Immunoglobulin J chain (JCHAIN) in Homo sapiens [P01591] (entries 1 to 171 of 343)

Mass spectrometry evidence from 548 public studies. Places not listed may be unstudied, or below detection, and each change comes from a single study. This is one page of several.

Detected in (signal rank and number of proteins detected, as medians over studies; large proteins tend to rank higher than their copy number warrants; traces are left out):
  municipal wastewater influent (microbial community with Homo sapiens) — #12 of 9000 (1 study)
  feces — #7 of 610 (1 study)
  tear fluid and conjunctival cells — #11 of 1100 (1 study)
  tear fluid — #18 of 1800 (9 studies, middle half 12 to 26)
  colon goblet cells — #44 of 6800 (1 study)
  breast milk — #13 of 460 (1 study)
  nasal secretions — #26 of 1400 (1 study)
  saliva — #17 of 500 (16 studies, middle half 12 to 28)
  saliva (microbial community with Homo sapiens) — #28 of 1100 (1 study)
  bronchoalveolar lavage fluid (Homo sapiens with Severe acute respiratory syndrome coronavirus 2) — #26 of 720 (1 study)
  bronchoalveolar lavage fluid — #45 of 1800 (5 studies, 20 to 2000)
  stool — #21 of 370 (1 study)
  sputum — #53 of 960 (5 studies, 16 to 110)
  OPM-2 cells — #180 of 8100 (1 study)
  ocular surface — #82 of 1600 (1 study)
  bile — #100 of 2000 (2 studies, 89 to 120)
  thrombus — #120 of 2300 (1 study)
  intervertebral disc — #94 of 1400 (1 study)
  surgical drain fluid — #110 of 1700 (1 study)
  aortic valve — #160 of 3800 (1 study)
  drain fluid — #100 of 1500 (1 study)
  upper respiratory tract swabs (Homo sapiens with Severe acute respiratory syndrome coronavirus 2) — #94 of 1200 (1 study)
  gingival crevicular fluid (Homo sapiens with microbial community) — #150 of 2500 (1 study)
  mural thrombus — #130 of 1700 (1 study)
  bile duct — #93 of 880 (1 study)
  gastric tumor stroma — #120 of 1500 (1 study)
  gut microbiome (microbial community with Homo sapiens) — #94 of 790 (1 study)
  intervertebral disc (Homo sapiens with Mycobacterium tuberculosis) — #130 of 1400 (1 study)
  blood serum — #63 of 310 (34 studies, middle half 53 to 85)
  urine — #100 of 810 (16 studies, middle half 68 to 170)
  colorectal adenoma — #270 of 5200 (2 studies, 190 to 350)
  olfactory mucosa — #220 of 3300 (1 study)
  colon submucosa/wall — #210 of 3000 (1 study)
  appendix — #170 of 2000 (1 study)
  blood plasma — #69 of 320 (76 studies, middle half 52 to 90)
  mature scar — #150 of 1400 (1 study)
  intestine — #190 of 2400 (2 studies, 68 to 310)
  LP-1 cells — #360 of 8100 (1 study)
  blood plasma (Homo sapiens with Severe acute respiratory syndrome coronavirus 2) — #69 of 290 (1 study)
  stool microbiome (microbial community with Homo sapiens) — #110 of 720 (1 study)
  feces (microbial community with Homo sapiens) — #66 of 260 (5 studies, 15 to 81)
  gingival crevicular fluid — #120 of 880 (1 study)
  breast — #210 of 2300 (6 studies, 87 to 440)
  duodenum — #160 of 1300 (2 studies, 98 to 230)
  follicular fluid — #110 of 590 (2 studies)
  breast lobules — #140 of 900 (1 study)
  MM.1S cells — #370 of 5400 (7 studies, 180 to 2600)
  trigeminal ganglion — #260 of 2300 (1 study)
  dental plaque (microbial community with Homo sapiens) — #280 of 2500 (1 study)
  seroma fluid — #81 of 210 (1 study)
  nasopharyngeal swab (Homo sapiens with Severe acute respiratory syndrome coronavirus 2) — #58 of 100 (1 study)
  uterine fluid — #290 of 2400 (1 study)
  femoral artery — #370 of 3600 (1 study)
  cerebrospinal fluid (Homo sapiens with Streptococcus pneumoniae) — #79 of 160 (1 study)
  synovial fluid — #140 of 490 (1 study)
  pancreatic tumor — #440 of 5100 (4 studies, 380 to 570)
  colon — #390 of 3500 (10 studies, middle half 180 to 430)
  urinary bladder — #450 of 4600 (1 study)
  platelet-rich fibrin — #91 of 180 (1 study)
  AMO-1 cells — #430 of 3900 (2 studies, 360 to 510)
  skull — #450 of 4200 (2 studies, 130 to 770)
  lung — #370 of 2900 (10 studies, middle half 170 to 800)
  meninges — #400 of 3100 (1 study)
  gastric tumor tissue — #280 of 1500 (1 study)
  proximal colon — #310 of 1600 (1 study)
  embryo — #270 of 1200 (1 study)
  colon mucosa — #490 of 3700 (4 studies, 170 to 870)
  jejunal mucosa — #650 of 6400 (1 study)
  outer annulus fibrosus — #320 of 1500 (1 study)
  pancreatic tumor stroma — #370 of 1900 (1 study)
  wound fluid — #240 of 750 (1 study)
  sonicate fluid — #380 of 1900 (2 studies, 130 to 620)
  distal colon — #350 of 1600 (1 study)
  lymph node perfusate — #340 of 1500 (1 study)
  lung adenocarcinoma — #620 of 4800 (2 studies, 480 to 760)
  liver metastasis — #780 of 7000 (1 study)
  lymph — #150 of 250 (1 study)
  aqueous humor — #350 of 1400 (2 studies, 330 to 370)
  tumor interstitial fluid — #460 of 2200 (1 study)
  inner annulus fibrosus — #300 of 970 (1 study)
  ascending colon — #460 of 2300 (1 study)
  honeycomb cyst airway — #580 of 3500 (1 study)
  ovary — #480 of 2300 (1 study)
  cervix — #220 of 460 (1 study)
  epithelium overlying fibroblastic foci — #520 of 2500 (1 study)
  fibroblastic foci — #480 of 2000 (2 studies, 260 to 700)
  carotid atherosclerotic plaque — #600 of 3000 (2 studies, 90 to 1100)
  nasal mucosa — #540 of 2400 (2 studies, 290 to 790)
  maternal-fetal contact region — #390 of 1200 (1 study)
  buccal epithelial cells — #240 of 440 (1 study)
  mammary gland — #350 of 950 (1 study)
  tonsil — #700 of 3600 (2 studies, 560 to 830)
  cerebrospinal fluid — #340 of 820 (25 studies, middle half 210 to 380)
  gastric tumor tissue immune cells — #480 of 1600 (1 study)
  dermal interstitial fluid — #430 of 1300 (1 study)
  red blood cells — #370 of 930 (1 study)
  pancreatic stroma — #910 of 5300 (1 study)
  mitral valve — #350 of 780 (1 study)
  kidney tubules — #900 of 5000 (1 study)
  carotid artery — #590 of 2200 (1 study)
  ECRF24 cells — #760 of 3300 (1 study)
  ileum — #800 of 3500 (1 study)
  temporal cortex — #980 of 5300 (1 study)
  lung alveoli — #550 of 1700 (1 study)
  arterial media — #350 of 670 (1 study)
  esophagus — #1000 of 5800 (3 studies, 520 to 2300)
  head and neck squamous cell carcinoma tumor — #1300 of 9200 (1 study)
  skull bone marrow — #900 of 4300 (1 study)
  vitreous humor — #350 of 650 (2 studies)
  inner limiting membrane — #370 of 670 (1 study)
  epiretinal membrane — #490 of 1200 (1 study)
  motor cortex — #800 of 3000 (1 study)
  alveoli — #540 of 1400 (1 study)
  oral squamous cell carcinoma — #990 of 4600 (1 study)
  glomeruli — #590 of 1600 (3 studies, 170 to 730)
  vertebra — #1100 of 5700 (1 study)
  dermis — #630 of 1800 (2 studies, 430 to 830)
  semen — #400 of 720 (1 study)
  thyroid — #700 of 2000 (2 studies, 640 to 750)
  skeletal muscle fibers — #690 of 2000 (4 studies, 640 to 1100)
  coronary artery — #470 of 880 (1 study)
  thyroid gland — #1000 of 4100 (2 studies, 860 to 1200)
  prostate — #820 of 2500 (3 studies, 230 to 1400)
  sural nerve — #500 of 920 (1 study)
  Burkitt lymphoma tumor — #1200 of 4900 (1 study)
  sweat — #510 of 920 (2 studies, 500 to 520)
  melanoma tumor — #880 of 2700 (1 study)
  melanoma — #1300 of 6100 (2 studies, 280 to 2400)
  blood — #530 of 950 (3 studies, 190 to 980)
  rectal cancer — #1100 of 4000 (1 study)
  kidney — #930 of 2700 (6 studies, 400 to 2000)
  Ramos cells — #1200 of 4300 (4 studies, 500 to 1800)
  bone marrow plasma cells — #1300 of 4900 (2 studies, 930 to 1600)
  tumor — #1400 of 6200 (1 study)
  oral squamous cell carcinoma tissue — #750 of 1700 (1 study)
  NP/inner annulus fibrosus — #580 of 990 (1 study)
  skin — #1100 of 3400 (9 studies, middle half 940 to 1700)
  pelvis — #1400 of 5400 (1 study)
  uterosacral ligament — #550 of 870 (1 study)
  thoracic aorta — #1500 of 6800 (1 study)
  lung tumor — #1300 of 4700 (5 studies, 420 to 2200)
  terminal ileum — #750 of 1500 (1 study)
  ileal surface epithelium — #630 of 1100 (1 study)
  small airway — #1000 of 2600 (1 study)
  subcutaneous adipose tissue — #1100 of 3100 (4 studies, 430 to 1400)
  pancreatic tumor epithelium — #1100 of 3200 (1 study)
  skin dermal-epidermal junction — #600 of 920 (1 study)
  glomerulus — #840 of 1800 (3 studies, 540 to 880)
  RPMI-8226 cells — #1400 of 4900 (3 studies, 280 to 1600)
  adrenal gland — #1600 of 6300 (3 studies, 800 to 4200)
  colorectal tumor — #1300 of 4000 (5 studies, 330 to 1900)
  seminal vesicle — #850 of 1800 (1 study)
  skeletal muscle — #1300 of 4200 (3 studies, 230 to 1400)
  infrarenal aorta — #980 of 2300 (1 study)
  exocrine pancreas parenchyma — #1100 of 2500 (1 study)
  stratum corneum — #1300 of 3500 (1 study)
  ovarian tumor — #1800 of 7300 (3 studies, 1500 to 2700)
  infected red blood cells (Plasmodium falciparum with Homo sapiens) — #940 of 1900 (1 study)
  synovial membrane — #1800 of 7000 (1 study)
  colon organoids — #1900 of 7500 (1 study)
  tubulointerstitium — #800 of 1300 (1 study)
  cultured cancer cells — #2100 of 8300 (1 study)
  visceral adipose tissue — #1100 of 2300 (3 studies, 1000 to 1100)
  amniotic fluid cells — #980 of 1800 (3 studies, 470 to 1400)
  decidua — #1000 of 1900 (1 study)
  anterior lens capsule — #1700 of 5500 (1 study)
  left ventricle myocardium — #1200 of 2800 (1 study)
  CD34+ bone marrow cells — #1500 of 4100 (1 study)
  breast tumor — #1400 of 3200 (7 studies, 460 to 2100)
  myocardium — #1300 of 2800 (1 study)
  right atrial appendage — #1600 of 3900 (1 study)